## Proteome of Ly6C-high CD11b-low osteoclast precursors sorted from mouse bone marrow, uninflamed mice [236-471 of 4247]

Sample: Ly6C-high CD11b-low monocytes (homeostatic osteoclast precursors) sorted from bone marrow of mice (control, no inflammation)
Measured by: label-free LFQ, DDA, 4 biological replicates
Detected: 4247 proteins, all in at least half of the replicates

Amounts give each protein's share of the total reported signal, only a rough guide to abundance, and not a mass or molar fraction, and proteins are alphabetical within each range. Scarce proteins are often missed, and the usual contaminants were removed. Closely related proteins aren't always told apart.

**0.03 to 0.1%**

| gene | description |
| --- | --- |
| Acaa2 | 3-ketoacyl-CoA thiolase, mitochondrial |
| Acly | ATP-citrate synthase |
| Aco2 | Aconitate hydratase, mitochondrial |
| Adss1 | Adenylosuccinate synthetase isozyme 1 |
| Ahcy | Adenosylhomocysteinase |
| Aldh9a1 | 4-trimethylaminobutyraldehyde dehydrogenase |
| Anp32a | Acidic leucine-rich nuclear phosphoprotein 32 family member A |
| Anp32b | Acidic leucine-rich nuclear phosphoprotein 32 family member B |
| Anxa3 | Annexin A3 |
| Api5 | Apoptosis inhibitor 5 |
| Arcn1 | Coatomer subunit delta |
| Arf1/Arf3 | ADP-ribosylation factor 1 |
| Arhgap45 | Rho GTPase-activating protein 45 |
| Arhgef1 | Rho guanine nucleotide exchange factor 1 |
| Arpc4 | Actin-related protein 2/3 complex subunit 4 |
| Atp1a1 | Sodium/potassium-transporting ATPase subunit alpha-1 |
| Atp2a2 | Sarcoplasmic/endoplasmic reticulum calcium ATPase 2 |
| Atp5po | ATP synthase peripheral stalk subunit OSCP, mitochondrial |
| Atp6v1b2 | V-type proton ATPase subunit B, brain isoform |
| Bcap31 | B-cell receptor-associated protein 31 |
| Bin2 | Bridging integrator 2 |
| Bloc1s5 | Biogenesis of lysosome-related organelles complex 1 subunit 5 |
| C3 | Complement C3 |
| Cad | Multifunctional protein CAD |
| Calm3/Calm2/Calm1/… | Calmodulin-3 |
| Capg | Macrophage-capping protein |
| Caprin1 | Caprin-1 |
| Capza1 | F-actin-capping protein subunit alpha-1 |
| Capzb | F-actin-capping protein subunit beta |
| Cbx3 | Chromobox protein homolog 3 |
| Celf2 | CUGBP Elav-like family member 2 |
| Chd4 | Chromodomain-helicase-DNA-binding protein 4 |
| Clic1 | Chloride intracellular channel protein 1 |
| Cndp2 | Cytosolic non-specific dipeptidase |
| Copa | Coatomer subunit alpha |
| Copb1 | Coatomer subunit beta |
| Coro1b | Coronin-1B |
| Coro1c | Coronin-1C |
| Cox5b | Cytochrome c oxidase subunit 5B, mitochondrial |
| Cox6c | Cytochrome c oxidase subunit 6C |
| Cs | Citrate synthase, mitochondrial |
| Cse1l | Exportin-2 |
| Cybb | NADPH oxidase 2 |
| Cyrib | CYFIP-related Rac1 interactor B |
| Dars1 | Aspartate--tRNA ligase, cytoplasmic |
| Dbnl | Drebrin-like protein |
| Ddx39b | Spliceosome RNA helicase Ddx39b |
| Ddx3x/D1Pas1 | ATP-dependent RNA helicase DDX3X |
| Dek | Protein DEK |
| Dhx15 | ATP-dependent RNA helicase DHX15 |
| Dock2 | Dedicator of cytokinesis protein 2 |
| Dpysl2 | Dihydropyrimidinase-related protein 2 |
| Dstn | Destrin |
| Eef1d | Elongation factor 1-delta |
| Eftud2 | 116 kDa U5 small nuclear ribonucleoprotein component |
| Eif2s1 | Eukaryotic translation initiation factor 2 subunit 1 |
| Eif2s3x/Eif2s3y | Eukaryotic translation initiation factor 2 subunit 3, X-linked |
| Eif3b | Eukaryotic translation initiation factor 3 subunit B |
| Eif3c | Eukaryotic translation initiation factor 3 subunit C |
| Eif4a3 | Eukaryotic initiation factor 4A-III |
| Eif4b | Eukaryotic translation initiation factor 4B |
| Eif4g1 | Eukaryotic translation initiation factor 4 gamma 1 |
| Eif4h | Eukaryotic translation initiation factor 4H |
| Elavl1 | ELAV-like protein 1 |
| Eprs1 | Bifunctional glutamate/proline--tRNA ligase |
| Erp29 | Endoplasmic reticulum resident protein 29 |
| Etfa | Electron transfer flavoprotein subunit alpha, mitochondrial |
| Fam107b | Protein FAM107B |
| Fasn | Fatty acid synthase |
| Fermt3 | Fermitin family homolog 3 |
| Fh | Fumarate hydratase, mitochondrial |
| Fkbp4 | Peptidyl-prolyl cis-trans isomerase FKBP4 |
| Fmnl1 | Formin-like protein 1 |
| Fus | RNA-binding protein FUS |
| G3bp1 | Ras GTPase-activating protein-binding protein 1 |
| Gm6793 | Heterogeneous nuclear ribonucleoprotein A3 |
| Gmfg | Glia maturation factor gamma |
| Gnb2 | Guanine nucleotide-binding protein G(I)/G(S)/G(T) subunit beta-2 |
| Gpx1 | Glutathione peroxidase 1 |
| Gsr | Glutathione reductase, mitochondrial |
| H2az2/H2az1 | Histone H2A.V |
| Hcfc1 | Host cell factor 1 |
| Hcls1 | Hematopoietic lineage cell-specific protein |
| Hnrnpa0 | Heterogeneous nuclear ribonucleoprotein A0 |
| Hnrnph1 | Heterogeneous nuclear ribonucleoprotein H |
| Hnrnpul2 | Heterogeneous nuclear ribonucleoprotein U-like protein 2 |
| Hp1bp3 | Heterochromatin protein 1-binding protein 3 |
| Hyou1 | Hypoxia up-regulated protein 1 |
| Impdh2 | Inosine-5'-monophosphate dehydrogenase 2 |
| Inpp5d | Phosphatidylinositol 3,4,5-trisphosphate 5-phosphatase 1 |
| Ipo5 | Importin-5 |
| Iqgap2 | Ras GTPase-activating-like protein IQGAP2 |
| Itgb2 | Integrin beta-2 |
| Kars1 | Lysine--tRNA ligase |
| Kctd12 | BTB/POZ domain-containing protein KCTD12 |
| Khdrbs1 | KH domain-containing, RNA-binding, signal transduction-associated protein 1 |
| Khsrp | Far upstream element-binding protein 2 |
| Lasp1 | LIM and SH3 domain protein 1 |
| Lig1 | DNA ligase 1 |
| Lrrc59 | Leucine-rich repeat-containing protein 59 |
| Lsp1 | Lymphocyte-specific protein 1 |
| Ly6c2/Ly6c1 | Lymphocyte antigen 6C2 |
| Map4 | Microtubule-associated protein 4 |
| Mapk1 | Mitogen-activated protein kinase 1 |
| Mapk14 | Mitogen-activated protein kinase 14 |
| Mapre1 | Microtubule-associated protein RP/EB family member 1 |
| Matr3 | Matrin-3 |
| Mcm2 | DNA replication licensing factor MCM2 |
| Mcm4 | DNA replication licensing factor MCM4 |
| Mcm5 | DNA replication licensing factor MCM5 |
| Mcm6 | DNA replication licensing factor MCM6 |
| Mdh1 | Malate dehydrogenase, cytoplasmic |
| Mta2 | Metastasis-associated protein MTA2 |
| Mthfd1 | C-1-tetrahydrofolate synthase, cytoplasmic |
| Mthfd1l | Monofunctional C1-tetrahydrofolate synthase, mitochondrial |
| Myo1f | Unconventional myosin-If |
| Myo1g | Unconventional myosin-Ig |
| Nap1l1 | Nucleosome assembly protein 1-like 1 |
| Nasp | Nuclear autoantigenic sperm protein |
| Nop56 | Nucleolar protein 56 |
| Npc2 | NPC intracellular cholesterol transporter 2 |
| Nudc | Nuclear migration protein nudC |
| Numa1 | Nuclear mitotic apparatus protein 1 |
| Ogdh | 2-oxoglutarate dehydrogenase complex component E1 |
| Paics | Bifunctional phosphoribosylaminoimidazole carboxylase/phosphoribosylaminoimidazole succinocarboxamide synthetase |
| Parp1 | Poly [ADP-ribose] polymerase 1 |
| Pcbp2 | Poly(rC)-binding protein 2 |
| Pcna | Proliferating cell nuclear antigen |
| Pdcd6ip | Programmed cell death 6-interacting protein |
| Pebp1 | Phosphatidylethanolamine-binding protein 1 |
| Phb2 | Prohibitin-2 |
| Phgdh | D-3-phosphoglycerate dehydrogenase |
| Plac8 | Placenta-specific gene 8 protein |
| Plcg2 | 1-phosphatidylinositol 4,5-bisphosphate phosphodiesterase gamma-2 |
| Pld4 | 5'-3' exonuclease PLD4 |
| Ppib | Peptidyl-prolyl cis-trans isomerase B |
| Ppp1ca | Serine/threonine-protein phosphatase PP1-alpha catalytic subunit |
| Prdx2 | Peroxiredoxin-2 |
| Prdx6 | Peroxiredoxin-6 |
| Prkcd | Protein kinase C delta type |
| Prpf19 | Pre-mRNA-processing factor 19 |
| Prpf8 | Pre-mRNA-processing-splicing factor 8 |
| Prtn3 | Myeloblastin |
| Psap | Prosaposin |
| Psat1 | Phosphoserine aminotransferase |
| Psma1 | Proteasome subunit alpha type-1 |
| Psma6 | Proteasome subunit alpha type-6 |
| Psma7 | Proteasome subunit alpha type-7 |
| Psmc3 | 26S proteasome regulatory subunit 6A |
| Psmc4 | 26S proteasome regulatory subunit 6B |
| Psmd1 | 26S proteasome non-ATPase regulatory subunit 1 |
| Psmd2 | 26S proteasome non-ATPase regulatory subunit 2 |
| Psme1 | Proteasome activator complex subunit 1 |
| Psme2 | Proteasome activator complex subunit 2 |
| Ptprc | Receptor-type tyrosine-protein phosphatase C |
| Pygl | Glycogen phosphorylase, liver form |
| Pyhin1/Ifi214 | Pyrin and HIN domain-containing protein 1 |
| Rab1a | Ras-related protein Rab-1A |
| Rab7a | Ras-related protein Rab-7a |
| Rac2 | Ras-related C3 botulinum toxin substrate 2 |
| Rap1b | Ras-related protein Rap-1b |
| Rbbp4 | Histone-binding protein RBBP4 |
| Rbmxl1 | RNA binding motif protein, X-linked-like-1 |
| Rdx | Radixin |
| Rhog | Rho-related GTP-binding protein RhoG |
| Rnh1 | Ribonuclease inhibitor |
| Rnpep | Aminopeptidase B |
| Rpl13a | Large ribosomal subunit protein uL13 |
| Rpl14 | Large ribosomal subunit protein eL14 |
| Rpl17 | Large ribosomal subunit protein uL22 |
| Rpl19 | Large ribosomal subunit protein eL19 |
| Rpl21 | Large ribosomal subunit protein eL21 |
| Rpl22 | Large ribosomal subunit protein eL22 |
| Rpl27 | Large ribosomal subunit protein eL27 |
| Rpl27a | Large ribosomal subunit protein uL15 |
| Rpl28 | Large ribosomal subunit protein eL28 |
| Rpl30 | Large ribosomal subunit protein eL30 |
| Rpl31 | Large ribosomal subunit protein eL31 |
| Rpl32 | Large ribosomal subunit protein eL32 |
| Rpl34 | Large ribosomal subunit protein eL34 |
| Rpl35 | Large ribosomal subunit protein uL29 |
| Rpl35a | Large ribosomal subunit protein eL33 |
| Rpn2 | Dolichyl-diphosphooligosaccharide--protein glycosyltransferase subunit 2 |
| Rps10 | Small ribosomal subunit protein eS10 |
| Rps15a | Small ribosomal subunit protein uS8 |
| Rps20 | Small ribosomal subunit protein uS10 |
| Rps25 | Small ribosomal subunit protein eS25 |
| Rps27 | Small ribosomal subunit protein eS27 |
| Rps6 | Small ribosomal subunit protein eS6 |
| Rrm1 | Ribonucleoside-diphosphate reductase large subunit |
| S100a10 | Protein S100-A10 |
| S100a11 | Protein S100-A11 |
| S100a4 | Protein S100-A4 |
| Samhd1 | Deoxynucleoside triphosphate triphosphohydrolase SAMHD1 |
| Sdha | Succinate dehydrogenase [ubiquinone] flavoprotein subunit, mitochondrial |
| Septin2 | Septin-2 |
| Septin7 | Septin-7 |
| Serpinb1a | Leukocyte elastase inhibitor A |
| Set | Protein SET |
| Sf3b1 | Splicing factor 3B subunit 1 |
| Sf3b2 | Splicing factor 3B subunit 2 |
| Sf3b3 | Splicing factor 3B subunit 3 |
| Sh3bgrl3 | SH3 domain-binding glutamic acid-rich-like protein 3 |
| Shmt2 | Serine hydroxymethyltransferase, mitochondrial |
| Slc25a3 | Solute carrier family 25 member 3 |
| Smarca5 | SWI/SNF-related matrix-associated actin-dependent regulator of chromatin subfamily A member 5 |
| Smc1a | Structural maintenance of chromosomes protein 1A |
| Smc2 | Structural maintenance of chromosomes protein 2 |
| Smc3 | Structural maintenance of chromosomes protein 3 |
| Smc4 | Structural maintenance of chromosomes protein 4 |
| Snrnp200 | U5 small nuclear ribonucleoprotein 200 kDa helicase |
| Snrpd2 | Small nuclear ribonucleoprotein Sm D2 |
| Srsf1 | Serine/arginine-rich splicing factor 1 |
| Ssb | Lupus La protein homolog |
| Stip1 | Stress-induced-phosphoprotein 1 |
| Sun2 | SUN domain-containing protein 2 |
| Supt16h | FACT complex subunit SPT16 |
| Tardbp | TAR DNA-binding protein 43 |
| Tcof1 | Treacle protein |
| Tmsb4x | Thymosin beta-4 |
| Tpr | Nucleoprotein TPR |
| Tpt1 | Translationally-controlled tumor protein |
| Tufm | Elongation factor Tu, mitochondrial |
| Twf2 | Twinfilin-2 |
| Txn | Thioredoxin |
| Txndc5 | Thioredoxin domain-containing protein 5 |
| Uggt1 | UDP-glucose:glycoprotein glucosyltransferase 1 |
| Ugt1a7 | UDP-glucuronosyltransferase 1A7 |
| Uqcrc1 | Cytochrome b-c1 complex subunit 1, mitochondrial |
| Uqcrc2 | Cytochrome b-c1 complex subunit 2, mitochondrial |
| Vapa | Vesicle-associated membrane protein-associated protein A |
| Vav1 | Proto-oncogene vav |
| Vcl | Vinculin |
| Xpo1 | Exportin-1 |
| Ywhag | 14-3-3 protein gamma |
| Zyx | Zyxin |